## serA (D-3-phosphoglycerate dehydrogenase), Pseudomonas aeruginosa

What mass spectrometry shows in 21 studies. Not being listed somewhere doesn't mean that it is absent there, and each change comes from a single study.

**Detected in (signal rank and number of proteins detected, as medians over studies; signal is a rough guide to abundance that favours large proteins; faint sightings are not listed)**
- cultured cells (Pseudomonas aeruginosa with Pseudomonas phage WCHPA-P1): rank 78 of 3400 (1 study)
- cultured cells (Pseudomonas aeruginosa with Pseudomonas phage phiKZ): rank 210 of 3000 (2 studies, 120 to 300)
- intracellular in epithelial cells (Pseudomonas aeruginosa with Homo sapiens): rank 250 of 4200 (1 study)
- cultured cells: rank 210 of 2700 (16 studies, middle half 170 to 270)
- pellicle biofilm: rank 1000 of 1800 (1 study)

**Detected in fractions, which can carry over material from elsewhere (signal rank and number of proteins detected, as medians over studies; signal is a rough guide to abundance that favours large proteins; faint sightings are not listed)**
- cultured cells, cell surface: rank 92 of 930 (1 study)
- cultured cells, soluble fraction: rank 180 of 2200 (1 study)
- cultured cells, extracellular vesicles: rank 260 of 1800 (1 study)

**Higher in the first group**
- Pseudomonas aeruginosa UCBPP-PA14 cells in MOPS minimal medium | nutrient-replete growth vs 48 h nitrogen starvation | 3.6-fold (n=4)

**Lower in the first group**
- Pseudomonas aeruginosa clinical isolate LESB58 grown in cation-adjusted Mueller-Hinton broth | carbenicillin (4 h) vs untreated 4 h control | 1.6-fold (n=4)